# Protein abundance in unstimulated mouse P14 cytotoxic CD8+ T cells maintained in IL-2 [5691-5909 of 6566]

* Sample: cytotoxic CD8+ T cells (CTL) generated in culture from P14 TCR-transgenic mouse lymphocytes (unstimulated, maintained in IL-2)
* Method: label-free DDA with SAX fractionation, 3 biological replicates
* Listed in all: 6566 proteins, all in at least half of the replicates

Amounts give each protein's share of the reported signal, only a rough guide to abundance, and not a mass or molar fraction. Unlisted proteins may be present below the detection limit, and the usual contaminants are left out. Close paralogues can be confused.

PR domain zinc finger protein 2 (Prdm2) [A2A7B5]: 1.3 ppm, detected in 2 of 3; Centrosomal protein of 57 kDa (Cep57) [Q8CEE0]: 1.3 ppm; Sialidase-3 (Neu3) [Q9JMH7]: 1.3 ppm, detected in 2 of 3; Tumor necrosis factor receptor superfamily member 19L (Relt) [Q8BX43]: 1.3 ppm; Cell division cycle-associated 7-like protein (Cdca7l) [Q922M5]: 1.3 ppm, detected in 2 of 3; Nocturnin (Noct) [O35710]: 1.3 ppm; Max-like protein X (Mlx) [O08609]: 1.3 ppm; FYVE and coiled-coil domain-containing protein 1 (Fyco1) [Q8VDC1]: 1.3 ppm; PHD finger protein 14 (Phf14) [Q9D4H9]: 1.3 ppm; Ral GTPase-activating protein subunit alpha-2 (Ralgapa2) [A3KGS3]: 1.3 ppm; TERF1-interacting nuclear factor 2 (Tinf2) [Q9QXG9]: 1.3 ppm; Protein DENND6A (Dennd6a) [Q8BH65]: 1.3 ppm; FK506-binding protein-like (Fkbpl) [O35450]: 1.3 ppm; Abscission/NoCut checkpoint regulator (Zfyve19) [Q9DAZ9]: 1.3 ppm; Papillary Renal Cell carcinoma (Translocation-associated) (Prcc) [Q9EQC8]: 1.3 ppm; INO80 complex subunit C (Ino80c) [Q8BHA0]: 1.3 ppm, detected in 2 of 3; Fibronectin (Fn1) [P11276]: 1.3 ppm; Ubiquitin-ribosomal protein eL40 fusion protein (Uba52) [P62984]: 1.3 ppm; N-lysine methyltransferase SETD6 (Setd6) [Q9CWY3]: 1.3 ppm; Two pore calcium channel protein 1 (Tpcn1) [Q9EQJ0]: 1.3 ppm; ADP-ribosylation factor-like protein 6-interacting protein 4 (Arl6ip4) [Q9JM93]: 1.3 ppm, detected in 2 of 3; E3 ubiquitin-protein ligase RNF149 (Rnf149) [Q3U2C5]: 1.3 ppm, detected in 2 of 3.
Filamin A-interacting protein 1-like (Filip1l) [Q6P6L0]: 1.3 ppm; Amyloid protein-binding protein 2 (Appbp2) [Q9DAX9]: 1.3 ppm; Thiamine transporter 1 (Slc19a2) [Q9EQN9]: 1.3 ppm; Probable G-protein coupled receptor 132 (Gpr132) [Q9Z282]: 1.3 ppm; GPN-loop GTPase 3 (Gpn3) [Q9D3W4]: 1.3 ppm; Protein phosphatase Slingshot homolog 1 (Ssh1) [Q76I79]: 1.3 ppm; Cyclin-dependent kinase 19 (Cdk19) [Q8BWD8]: 1.3 ppm; Zinc finger protein 654 (Znf654) [Q9DAU9]: 1.3 ppm; Sushi domain-containing protein 3 (Susd3) [Q9D176]: 1.3 ppm; Protein ABHD15 (Abhd15) [Q5F2F2]: 1.3 ppm; Shugoshin 2A (Sgo2a) [Q7TSY8]: 1.3 ppm; Glycophorin-C (Gypc) [Q78HU7]: 1.3 ppm; Protein BANP (Banp) [Q8VBU8]: 1.3 ppm; BRCA2-interacting transcriptional repressor EMSY (Emsy) [Q8BMB0]: 1.3 ppm; Rho GTPase-activating protein 10 (Arhgap10) [Q6Y5D8]: 1.3 ppm, detected in 2 of 3; Testis-specific Y-encoded-like protein 1 (Tspyl1) [O88852]: 1.3 ppm, detected in 2 of 3; WD repeat-containing protein 13 (Wdr13) [Q91V09]: 1.3 ppm; WD repeat-containing protein 90 (Wdr90) [Q6ZPG2]: 1.3 ppm, detected in 2 of 3; Snurportin-1 (Snupn) [Q80W37]: 1.3 ppm; NF-kappa-B inhibitor epsilon (Nfkbie) [O54910]: 1.3 ppm; Protein O-glucosyltransferase 2 (Poglut2) [Q9JHP7]: 1.3 ppm; Coiled-coil domain-containing protein 69 (Ccdc69) [Q3TCJ8]: 1.3 ppm.
PMS1 homolog 1, mismatch repair system component (Pms1) [Q8K119]: 1.3 ppm, detected in 2 of 3; Rab11 family-interacting protein 4 (Rab11fip4) [Q8BQP8]: 1.3 ppm, detected in 2 of 3; Large ribosomal subunit protein mL42 (Mrpl42) [Q9CPV3]: 1.3 ppm; tRNA-dihydrouridine(20a/20b) synthase [NAD(P)+]-like (Dus4l) [Q32M08]: 1.3 ppm; ADP-ribosylation factor-like protein 6-interacting protein 6 (Arl6ip6) [Q8BH07]: 1.3 ppm; Zinc finger FYVE domain-containing protein 16 (Zfyve16) [Q80U44]: 1.3 ppm; DnaJ homolog subfamily A member 4 (Dnaja4) [Q9JMC3]: 1.3 ppm; Vacuolar fusion protein MON1 homolog B (Mon1b) [Q8BMQ8]: 1.3 ppm; PHD finger protein 12 (Phf12) [Q5SPL2]: 1.2 ppm; Macoilin (Maco1) [Q7TQE6]: 1.2 ppm; Putative ATP-dependent RNA helicase DHX57 (Dhx57) [Q6P5D3]: 1.2 ppm; Phosphatidylinositol 4-phosphate 5-kinase type-1 gamma (Pip5k1c) [O70161]: 1.2 ppm; Protein FAM32A (Fam32a) [Q9CR80]: 1.2 ppm; Oxidation resistance protein 1 (Oxr1) [Q4KMM3]: 1.2 ppm, detected in 2 of 3; Outer kinetochore KNL1 complex subunit KNL1 (Knl1) [Q66JQ7]: 1.2 ppm; Gamma-tubulin complex component 5 (Tubgcp5) [Q8BKN5]: 1.2 ppm; Ras-related protein Rab-7L1 (Rab29) [Q91YQ1]: 1.2 ppm; Sestrin-3 (Sesn3) [Q9CYP7]: 1.2 ppm, detected in 2 of 3; Glucoside xylosyltransferase 1 (Gxylt1) [Q3UHH8]: 1.2 ppm; tRNA methyltransferase 10 homolog A (Trmt10a) [Q8C1Z8]: 1.2 ppm; Rotatin (Rttn) [Q8R4Y8]: 1.2 ppm, detected in 2 of 3; Phosphatidylinositol-3,5-bisphosphate 3-phosphatase MTMR14 (Mtmr14) [Q8VEL2]: 1.2 ppm.
Desumoylating isopeptidase 1 (Desi1) [Q9CQT7]: 1.2 ppm; PAN2-PAN3 deadenylation complex subunit Pan3 (Pan3) [Q640Q5]: 1.2 ppm; Transmembrane protein 154 (Tmem154) [Q8C4Q9]: 1.2 ppm; Rearranged L-myc fusion sequence (Rlf) [E9Q532]: 1.2 ppm; SRSF protein kinase 2 (Srpk2) [O54781]: 1.2 ppm; BLOC-1-related complex subunit 7 (Borcs7) [Q9CRC6]: 1.2 ppm, detected in 2 of 3; ER degradation-enhancing alpha-mannosidase-like protein 1 (Edem1) [Q925U4]: 1.2 ppm; GTP-binding protein 10 (Gtpbp10) [Q8K013]: 1.2 ppm; Myocardin-related transcription factor A (Mrtfa) [Q8K4J6]: 1.2 ppm, detected in 2 of 3; Fizzy-related protein homolog (Fzr1) [Q9R1K5]: 1.2 ppm; Trimethyllysine dioxygenase, mitochondrial (Tmlhe) [Q91ZE0]: 1.2 ppm; Scavenger receptor class B member 1 (Scarb1) [Q61009]: 1.2 ppm, detected in 2 of 3; E3 ubiquitin-protein ligase makorin-1 (Mkrn1) [Q9QXP6]: 1.2 ppm; Biotinidase (Btd) [Q8CIF4]: 1.2 ppm; Mitochondrial nicotinamide adenine dinucleotide transporter SLC25A51 (Slc25a51) [Q5HZI9]: 1.2 ppm; KICSTOR complex protein kaptin (Kptn) [Q8VCX6]: 1.2 ppm, detected in 2 of 3; Abnormal spindle-like microcephaly-associated protein homolog (Aspm) [Q8CJ27]: 1.2 ppm; Ribosomal RNA processing protein 36 homolog (Rrp36) [Q3UFY0]: 1.2 ppm; Vesicle-trafficking protein SEC22a (Sec22a) [Q8BH47]: 1.2 ppm; NKAP domain containing 1 (Nkapd1) [E9PUQ3]: 1.2 ppm; Trafficking protein particle complex subunit 14 (Trappc14) [Q3UTZ3]: 1.2 ppm; Centrosomal protein of 135 kDa (Cep135) [Q6P5D4]: 1.2 ppm.
Rho guanine nucleotide exchange factor 17 (Arhgef17) [Q80U35]: 1.2 ppm; Potassium channel TASK2 (Kcnk5) [Q9JK62]: 1.2 ppm; Zinc finger matrin-type protein 5 (Zmat5) [Q9CQR5]: 1.2 ppm; Activated CDC42 kinase 1 (Tnk2) [O54967]: 1.2 ppm; All trans-polyprenyl-diphosphate synthase PDSS2 (Pdss2) [Q33DR3]: 1.2 ppm; Nucleoporin NUP42 (Nup42) [Q8CIC2]: 1.2 ppm; E3 ubiquitin-protein ligase MSL2 (Msl2) [Q69ZF8]: 1.2 ppm; Zinc finger protein 346 (Znf346) [Q9R0B7]: 1.2 ppm; 2-oxoisovalerate dehydrogenase subunit alpha, mitochondrial (Bckdha) [P50136]: 1.2 ppm; ATP synthase mitochondrial F1 complex assembly factor 1 (Atpaf1) [Q811I0]: 1.2 ppm; Protein strawberry notch homolog 2 (Sbno2) [Q7TNB8]: 1.2 ppm; Guanine nucleotide-binding protein G(I)/G(S)/G(O) subunit gamma-T2 (Gngt2) [Q61017]: 1.2 ppm; StAR-related lipid transfer protein 5 (Stard5) [Q9EPQ7]: 1.2 ppm; U2 small nuclear ribonucleoprotein auxiliary factor 35 kDa subunit-related protein 2 (Zrsr2) [Q62377]: 1.2 ppm; Protein FAM78A (Fam78a) [Q8C552]: 1.2 ppm; Trafficking protein particle complex subunit 2 (Trappc2) [Q9CQP2]: 1.2 ppm, detected in 2 of 3; Monocarboxylate transporter 7 (Slc16a6) [B1AT66]: 1.2 ppm, detected in 2 of 3; Kelch repeat and BTB domain-containing protein 2 (Kbtbd2) [G3X9X1]: 1.2 ppm; Putative hydrolase DDAH2 (Ddah2) [Q99LD8]: 1.2 ppm, detected in 2 of 3; Kinesin-like protein KIF3A (Kif3a) [P28741]: 1.2 ppm; Ubiquitin carboxyl-terminal hydrolase MINDY-2 (Mindy2) [Q6PDI6]: 1.1 ppm; Transmembrane and ubiquitin-like domain-containing protein 1 (Tmub1) [Q9JMG3]: 1.1 ppm, detected in 2 of 3.
Synaptojanin-2 (Synj2) [Q9D2G5]: 1.1 ppm; Histone acetyltransferase KAT8 (Kat8) [Q9D1P2]: 1.1 ppm; R3H and coiled-coil domain-containing protein 1 (R3hcc1) [Q8BSI6]: 1.1 ppm; Glycerol-3-phosphate acyltransferase 4 (Gpat4) [Q8K2C8]: 1.1 ppm; Leucine-rich repeat-containing protein 14 (Lrrc14) [Q8VC16]: 1.1 ppm; Rho GTPase-activating protein 12 (Arhgap12) [Q8C0D4]: 1.1 ppm; 5-azacytidine-induced protein 2 (Azi2) [Q9QYP6]: 1.1 ppm; Lactadherin (Mfge8) [P21956]: 1.1 ppm; Transmembrane protein 205 (Tmem205) [Q91XE8]: 1.1 ppm, detected in 2 of 3; Inositol polyphosphate 5-phosphatase K (Inpp5k) [Q8C5L6]: 1.1 ppm; Granzyme K (Gzmk) [O35205]: 1.1 ppm, detected in 2 of 3; Palmitoyltransferase ZDHHC6 (Zdhhc6) [Q9CPV7]: 1.1 ppm; PC-esterase domain-containing protein 1B (Pced1b) [Q8BGX1]: 1.1 ppm; DNA repair protein XRCC4 (Xrcc4) [Q924T3]: 1.1 ppm; RAS guanyl-releasing protein 4 (Rasgrp4) [Q8BTM9]: 1.1 ppm; Diacylglycerol O-acyltransferase 1 (Dgat1) [Q9Z2A7]: 1.1 ppm, detected in 2 of 3; Protein Mis18-alpha (Mis18a) [Q9CZJ6]: 1.1 ppm; Uncharacterized protein C8orf76 homolog (Q9D2X8): 1.1 ppm; Mitogen-activated protein kinase kinase kinase 4 (Map3k4) [O08648]: 1.1 ppm; Glucose-induced degradation protein 4 homolog (Gid4) [Q9CPY6]: 1.1 ppm; 1-phosphatidylinositol 4,5-bisphosphate phosphodiesterase beta-2 (Plcb2) [A3KGF7]: 1.1 ppm; Son of sevenless homolog 1 (Sos1) [Q62245]: 1.1 ppm.
Treslin (Ticrr) [Q8BQ33]: 1.1 ppm; Mitochondrial outer membrane protein SLC25A46 (Slc25a46) [Q9CQS4]: 1.1 ppm; Kelch-like protein 42 (Klhl42) [Q8BFQ9]: 1.1 ppm; Probable inactive tRNA-specific adenosine deaminase-like protein 3 (Adat3) [Q6PAT0]: 1.1 ppm; tRNA-dihydrouridine(16/17) synthase [NAD(P)(+)]-like (Dus1l) [Q8C2P3]: 1.1 ppm; UPF0598 protein C8orf82 homolog (Q8VE95): 1.1 ppm; G1/S-specific cyclin-E2 (Ccne2) [Q9Z238]: 1.1 ppm, detected in 2 of 3; Pre-rRNA-processing protein TSR2 homolog (Tsr2) [Q8C8T8]: 1.1 ppm; Atypical kinase COQ8B, mitochondrial (Coq8b) [Q566J8]: 1.1 ppm; Uroporphyrinogen-III synthase (Uros) [P51163]: 1.1 ppm, detected in 2 of 3; Arylsulfatase A (Arsa) [P50428]: 1.1 ppm; Endothelin-converting enzyme 1 (Ece1) [Q4PZA2]: 1.1 ppm; Protein aurora borealis (Bora) [Q8BS90]: 1.1 ppm; Protein mono-ADP-ribosyltransferase PARP12 (Parp12) [Q8BZ20]: 1.1 ppm, detected in 2 of 3; Potassium channel tetramerisation domain containing 18 (Kctd18) [E0CZ26]: 1.1 ppm; THAP domain-containing protein 11 (Thap11) [Q9JJD0]: 1.1 ppm; Protein N-lysine methyltransferase METTL21D (Vcpkmt) [Q8C436]: 1.1 ppm; AF4/FMR2 family member 1 (Aff1) [O88573]: 1.1 ppm; Ras association domain-containing protein 7 (Rassf7) [Q9DD19]: 1.1 ppm; Ubinuclein-2 (Ubn2) [Q80WC1]: 1.1 ppm, detected in 2 of 3; Interactor protein for cytohesin exchange factors 1 (Ipcef1) [Q5DU31]: 1.1 ppm, detected in 2 of 3; DCN1-like protein 2 (Dcun1d2) [Q8BZJ7]: 1.1 ppm.
Intermediate conductance calcium-activated potassium channel protein 4 (Kcnn4) [O89109]: 1.1 ppm; Coiled-coil domain containing 71 like (Ccdc71l) [E9Q4T4]: 1.1 ppm; Uncharacterized protein KIAA1143 homolog (Q8K039): 1.1 ppm; Myeloid/lymphoid or mixed-lineage leukemia; translocated to, 6 (Mllt6) [B1AR09]: 1.1 ppm; Zinc finger protein 809 (Zfp809) [G3X9G7]: 1.1 ppm; Immediate early response gene 5 protein (Ier5) [O89113]: 1.1 ppm; Probable proline--tRNA ligase, mitochondrial (Pars2) [Q8CFI5]: 1.1 ppm; Mitogen-activated protein kinase kinase kinase 11 (Map3k11) [Q80XI6]: 1.1 ppm, detected in 2 of 3; 2-iminobutanoate/2-iminopropanoate deaminase (Rida) [P52760]: 1.1 ppm; Proline-rich protein 14 (Prr14) [Q7TPN9]: 1 ppm; Haloacid dehalogenase-like hydrolase domain-containing protein 3 (Hdhd3) [Q9CYW4]: 1 ppm, detected in 2 of 3; GPN-loop GTPase 1 (Gpn1) [Q8VCE2]: 1 ppm; Methylcrotonoyl-CoA carboxylase beta chain, mitochondrial (Mccc2) [Q3ULD5]: 1 ppm; Peroxisomal trans-2-enoyl-CoA reductase (Pecr) [Q99MZ7]: 1 ppm; GPI alpha-1,2-mannosyltransferase 3 (Pigb) [Q9JJQ0]: 1 ppm, detected in 2 of 3; NEDD4-binding protein 2-like 2 (N4bp2l2) [Q8JZS6]: 1 ppm; Probable gluconokinase (Idnk) [Q8R0J8]: 1 ppm; Complex I assembly factor TMEM126B, mitochondrial (Tmem126b) [Q9D1R1]: 1 ppm; DCC-interacting protein 13-beta (Appl2) [Q8K3G9]: 1 ppm; StAR-related lipid transfer protein 3 (Stard3) [Q61542]: 1 ppm; Carbonic anhydrase 2 (Ca2) [P00920]: 1 ppm; GTPase IMAP family member 6 (Gimap6) [Q8K349]: 1 ppm.
NADPH-dependent 3-demethoxyubiquinone 3-hydroxylase, mitochondrial (Coq7) [P97478]: 1 ppm, detected in 2 of 3; Transcription termination factor 3, mitochondrial (Mterf3) [Q8R3J4]: 1 ppm; Protein FAM193B (Fam193b) [Q3U2K0]: 1 ppm, detected in 2 of 3; Sterol regulatory element-binding protein 1 (Srebf1) [Q9WTN3]: 1 ppm, detected in 2 of 3; Zinc finger MYND domain-containing protein 11 (Zmynd11) [Q8R5C8]: 1 ppm; U3 small nucleolar RNA-associated protein 14 homolog B (Utp14b) [Q6EJB6]: 1 ppm; Mitogen-activated protein kinase 7 (Mapk7) [Q9WVS8]: 1 ppm, detected in 2 of 3; Growth hormone-inducible transmembrane protein (Ghitm) [Q91VC9]: 1 ppm; Fanconi-associated nuclease 1 (Fan1) [Q69ZT1]: 1 ppm, detected in 2 of 3; E3 ubiquitin-protein ligase RNF138 (Rnf138) [Q9CQE0]: 1 ppm; Gamma-tubulin complex component 6 (Tubgcp6) [G5E8P0]: 1 ppm; WD repeat domain phosphoinositide-interacting protein 3 (Wdr45b) [Q9CR39]: 1 ppm; Tumor necrosis factor receptor superfamily member 6 (Fas) [P25446]: 1 ppm, detected in 2 of 3; Putative E3 ubiquitin-protein ligase UNKL (Unkl) [Q5FWH2]: 1 ppm; Putative RNA polymerase II subunit B1 CTD phosphatase Rpap2 (Rpap2) [Q8VC34]: 1 ppm; Protein MCM10 homolog (Mcm10) [Q0VBD2]: 1 ppm; Mitogen-activated protein kinase kinase kinase 5 (Map3k5) [O35099]: 1 ppm, detected in 2 of 3; Mitochondrial calcium uniporter regulator 1 (Mcur1) [Q9CXD6]: 1 ppm; tRNA wybutosine-synthesizing protein 3 homolog (Tyw3) [Q8BSA9]: 1 ppm; Protein Jade-3 (Jade3) [Q6IE82]: 1 ppm, detected in 2 of 3; Calpain-5 (Capn5) [O08688]: 1 ppm; Lipoyl amidotransferase LIPT1, mitochondrial (Lipt1) [Q8VCM4]: 0.99 ppm.
Ras-related protein Rap-2a (Rap2a) [Q80ZJ1]: 0.99 ppm; Regulator of G-protein signaling 1 (Rgs1) [Q9JL25]: 0.99 ppm; Zinc finger HIT domain-containing protein 3 (Znhit3) [Q9CQK1]: 0.99 ppm; Transmembrane protein 161A (Tmem161a) [Q8VCA6]: 0.99 ppm; Forkhead box protein M1 (Foxm1) [O08696]: 0.99 ppm; 5'-nucleotidase (Nt5e) [Q61503]: 0.99 ppm, detected in 2 of 3; Protein CLEC16A (Clec16a) [Q80U30]: 0.98 ppm; Cell cycle checkpoint protein RAD1 (Rad1) [Q9QWZ1]: 0.98 ppm; Peroxisomal biogenesis factor 3 (Pex3) [Q9QXY9]: 0.98 ppm; Calcineurin-binding protein cabin-1 (Cabin1) [G3X8Q1]: 0.98 ppm; Aprataxin (Aptx) [Q7TQC5]: 0.98 ppm; Neural cell adhesion molecule L1 (L1cam) [P11627]: 0.98 ppm; C-type lectin domain family 2 member I (Clec2i) [Q9WVF9]: 0.98 ppm; Mitotic checkpoint serine/threonine-protein kinase BUB1 (Bub1) [O08901]: 0.98 ppm, detected in 2 of 3; Protein MTSS 1 (Mtss1) [Q8R1S4]: 0.98 ppm; Probable RNA/DNA demethylase ALKBH6 (Alkbh6) [Q8K2U2]: 0.98 ppm, detected in 2 of 3; Signal peptide peptidase-like 2B (Sppl2b) [Q3TD49]: 0.97 ppm; Solute carrier family 12 member 7 (Slc12a7) [Q9WVL3]: 0.97 ppm; Protein GPR107 (Gpr107) [Q8BUV8]: 0.97 ppm; Endonuclease 8-like 1 (Neil1) [Q8K4Q6]: 0.97 ppm; 2-oxoglutarate and iron-dependent oxygenase domain-containing protein 3 (Ogfod3) [Q9D136]: 0.97 ppm.